# RPS18 – Ribosomal protein S18, Chlamydomonas reinhardtii

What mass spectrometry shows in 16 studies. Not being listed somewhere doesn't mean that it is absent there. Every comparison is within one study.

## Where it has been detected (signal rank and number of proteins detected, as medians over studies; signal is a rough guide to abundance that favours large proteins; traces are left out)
- cultured cells	#130 of 1900 (13 studies, middle half 99 to 320)

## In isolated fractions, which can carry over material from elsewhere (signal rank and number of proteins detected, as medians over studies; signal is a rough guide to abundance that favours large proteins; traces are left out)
- cultured cells, extracellular vesicles	#220 of 1400 (1 study)
- cultured cells, membranes	#380 of 1800 (1 study)
- cultured cells, thylakoids	#460 of 2200 (1 study)